DPP6 – A-type potassium channel modulatory protein DPP6 in Homo sapiens [P42658]

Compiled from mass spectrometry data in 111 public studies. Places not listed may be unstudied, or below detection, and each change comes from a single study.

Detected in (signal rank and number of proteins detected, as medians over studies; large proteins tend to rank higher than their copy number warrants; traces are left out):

  CA1 region of hippocampus — no. 150 of 5300 (1 study)
  perirhinal cortex — no. 170 of 4900 (1 study)
  premotor cortex — no. 160 of 3700 (1 study)
  cerebral cortex — no. 290 of 5500 (5 studies, 220 to 460)
  prefrontal cortex — no. 280 of 5000 (2 studies, 250 to 300)
  temporal cortex — no. 280 of 4800 (2 studies, 260 to 300)
  frontal cortex — no. 270 of 3300 (5 studies, 100 to 1200)
  substantia nigra — no. 320 of 3200 (4 studies, 90 to 710)
  middle temporal gyrus — no. 400 of 3200 (1 study)
  dentate gyrus — no. 490 of 4900 (1 study)
  hippocampus — no. 460 of 4100 (4 studies, 150 to 520)
  meninges — no. 370 of 2400 (1 study)
  cerebellum — no. 470 of 3500 (4 studies, 370 to 620)
  sensorimotor cortex — no. 500 of 3200 (1 study)
  cerebellar cortex — no. 360 of 1500 (1 study)
  dorsolateral prefrontal cortex — no. 520 of 2800 (1 study)
  white matter — no. 500 of 2600 (5 studies, 310 to 1800)
  motor cortex — no. 550 of 3000 (1 study)
  olfactory bulb — no. 580 of 3000 (2 studies, 560 to 600)
  brain — no. 830 of 4700 (5 studies, 230 to 2700)
  brainstem — no. 790 of 4000 (1 study)
  cerebrospinal fluid — no. 460 of 980 (12 studies, middle half 380 to 690)
  amygdala — no. 720 of 1700 (1 study)
  diffuse intrinsic pontine glioma cells — no. 1300 of 4100 (1 study)
  cortical organoids — no. 1600 of 4900 (3 studies, 840 to 1600)
  pheochromocytoma cells — no. 1400 of 3600 (1 study)
  craniopharyngioma — no. 1500 of 3600 (1 study)
  glomeruli — no. 1600 of 4000 (2 studies, 1200 to 2100)
  LGG275 astrocytoma cells — no. 1900 of 5300 (1 study)
  glioblastoma — no. 1800 of 4100 (2 studies, 1200 to 2400)
  medulloblastoma — no. 2600 of 8200 (1 study)
  glioblastoma tumor — no. 1600 of 3100 (1 study)
  induced neurons — no. 2200 of 5900 (3 studies, 2100 to 3700)
  glomerulus — no. 1200 of 1900 (3 studies, 900 to 2100)
  medulloblastoma tumor — no. 2600 of 8300 (1 study)
  hCMEC/D3 cells — no. 1700 of 3200 (1 study)
  high-grade glioma — no. 1700 of 3500 (2 studies, 1400 to 2100)
  Purkinje cells — no. 1900 of 3400 (1 study)
  temporal lobe — no. 2100 of 3800 (1 study)
  hippocampal graft (Homo sapiens with Mus musculus) — no. 3500 of 7600 (1 study)
  iPSC-derived midbrain dopaminergic neurons — no. 3300 of 6800 (2 studies, 1900 to 4700)
  BE(2)-C cells — no. 3600 of 7400 (1 study)
  iPSC-derived astrocytes — no. 3000 of 5200 (1 study)
  KCNR cells — no. 4000 of 8700 (1 study)
  WaGa cells (Homo sapiens with Merkel cell polyomavirus) — no. 2700 of 4000 (1 study)
  TT cells — no. 4000 of 8100 (1 study)
  kidney — no. 3700 of 6400 (1 study)
  colon organoids — no. 4000 of 7500 (1 study)
  SH-SY5Y cells — no. 4400 of 8700 (3 studies, 3300 to 5400)
  telencephalic organoids — no. 3600 of 5900 (1 study)
  cerebral organoids — no. 4100 of 7300 (2 studies, 3600 to 4500)
  Mast97 cells — no. 4800 of 8700 (1 study)
  pancreatic islets — no. 4400 of 6900 (1 study)
  iPSC-derived neural cells — no. 4900 of 8300 (1 study)
  NB1 cells — no. 4400 of 6700 (1 study)
  MAST109 cells — no. 5600 of 8700 (1 study)
  iPSC-derived dopaminergic neurons — no. 5800 of 8800 (1 study)
  Merkel cell carcinoma xenograft tumor (Homo sapiens with Mus musculus) — no. 6500 of 11000 (1 study)

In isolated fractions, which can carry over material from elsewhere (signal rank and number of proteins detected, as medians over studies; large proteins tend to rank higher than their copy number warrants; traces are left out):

  hippocampus, RIPA buffer extract — no. 74 of 4200 (1 study)
  brain, extracellular vesicles — no. 63 of 2400 (2 studies, 60 to 66)
  angular gyrus, sarkosyl-insoluble fraction — no. 120 of 7500 (1 study)
  cerebral cortex, synaptoneurosomes — no. 220 of 5400 (1 study)
  angular gyrus, Sarkosyl-soluble fraction — no. 210 of 4000 (1 study)
  prefrontal cortex, large extracellular vesicles — no. 120 of 1100 (1 study)
  white matter, extracellular vesicles — no. 280 of 3500 (1 study)
  middle frontal gyrus, membranes — no. 200 of 1700 (1 study)
  prefrontal cortex, small extracellular vesicles — no. 150 of 510 (1 study)
  spinal cord, synaptoneurosomes — no. 510 of 5500 (1 study)
  retina, lysis buffer extract — no. 530 of 4400 (1 study)
  substantia nigra pars compacta, neuromelanin granules — no. 310 of 1200 (1 study)
  Brodmann area 39 cortex, sarkosyl-insoluble fraction — no. 360 of 1200 (1 study)
  retina, RIPA buffer extract — no. 820 of 4600 (1 study)
  brain white matter, myelin — no. 840 of 4600 (1 study)
  glomerulus, cellular fraction — no. 610 of 2300 (1 study)
  brain, sarkosyl-insoluble fraction — no. 700 of 2500 (1 study)
  hippocampus, lysis buffer extract — no. 1200 of 4300 (1 study)
  cerebral cortex, microvessels — no. 1500 of 6100 (1 study)

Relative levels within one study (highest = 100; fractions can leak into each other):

  TT cells 100, COR-L24 cells 1

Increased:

  Ngn2-induced neurons (18 days) vs hiPSCs [human hiPSC-derived Ngn2-induced neurons vs human hiPSCs]: 20x (n=2)
  ATG12 knockout vs wild type [day-12 induced neurons derived from human H9 embryonic stem cells]: 1.4x (n=3)
  9 days of differentiation vs undifferentiated iPSCs [human iPSC-derived NGN2-induced glial-free excitatory neurons (igNeurons) differentiated from iPSCs]: quantified only in Day 9 (n=3)
  day 15 vs day 9 of differentiation [human iPSC-derived NGN2-induced glial-free excitatory neurons (igNeurons) differentiated from iPSCs]: 1.7x (n=3)
  day 40 neurons vs undifferentiated iPSCs [human iPSC-derived NGN2-induced glial-free excitatory neurons (igNeurons) differentiated from iPSCs]: quantified only in Day 40 (n=3)
  day 7 of neuronal differentiation vs undifferentiated iPSCs [human KOLF2.1J iPSCs differentiated into neurons in culture]: 9.8x (n=5)
  day 10 of neuronal differentiation vs undifferentiated iPSCs [human KOLF2.1J iPSCs differentiated into neurons in culture]: 18x (n=5)
  day 14 of neuronal differentiation vs undifferentiated iPSCs [human KOLF2.1J iPSCs differentiated into neurons in culture]: 26x (n=5)
  day 21 of neuronal differentiation vs undifferentiated iPSCs [human KOLF2.1J iPSCs differentiated into neurons in culture]: 34x (n=5)
  day 28 of neuronal differentiation vs undifferentiated iPSCs [human KOLF2.1J iPSCs differentiated into neurons in culture]: 31x (n=5)
  ALKAL2 with lorlatinib vs ALKAL2 alone, 24 h [human NB1 neuroblastoma cells]: 1.3x (n=2)
  differentiated vs undifferentiated, wild type [human SH-SY5Y neuroblastoma cells]: quantified only in Diff WT (n=3)
  retinoic acid in 10% FBS for 6 days vs undifferentiated [human SH-SY5Y neuroblastoma cells]: 3x (n=3)
  day 90 vs day 60 [intact dorsal forebrain-enriched telencephalic organoids grown from human H9 embryonic stem cells]: 1.7x (n=3)
  TA shRNA knockdown vs wild type (10 days) [human WaGa Merkel cell carcinoma cells]: 1.6x (n=3)

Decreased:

  iPSC-derived endothelial cells (day 21) vs undifferentiated iPSCs [human iPSC-derived endothelial cells vs human induced pluripotent stem cells]: quantified only in iPSC (n=3)
  semantic dementia vs non-demented controls [laser-microdissected grey matter of temporal cortex from human post-mortem brain]: 1.9x (n=22)

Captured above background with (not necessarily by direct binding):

  surface-biotinylated capture vs control capture, hypoxia [streptavidin pull-downs from patient-derived glioblastoma culture U3017MG]: 9.9x (n=3)
  endocytosed biotinylated capture vs control capture, hypoxia [streptavidin pull-downs from patient-derived glioblastoma culture U3017MG]: 11x (n=3)

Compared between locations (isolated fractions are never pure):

  density fraction 4 (endo-lysosomal-enriched EVs) vs fraction 1 (plasma membrane-enriched EVs) [extracellular vesicles isolated by density gradient from postmortem brain tissue of individuals with Alzheimer's disease]: 1.5x lower (n=8)
  density fraction 8 vs fraction 1 [extracellular vesicles isolated by density gradient from postmortem brain tissue of individuals with Alzheimer's disease]: 2.1x lower (n=5)
  isolated cerebral vessels vs bulk cortical tissue [cortical brain tissue of healthy adult humans]: 9.7x lower (n=4)
  extracellular vesicles vs input CSF [Homo sapiens cerebrospinal fluid]: 7x higher (n=2, technical repeats)
  white matter vs cortex in control brain [laser-microdissected formalin-fixed post-mortem human brain tissue]: 3.2x lower (n=3)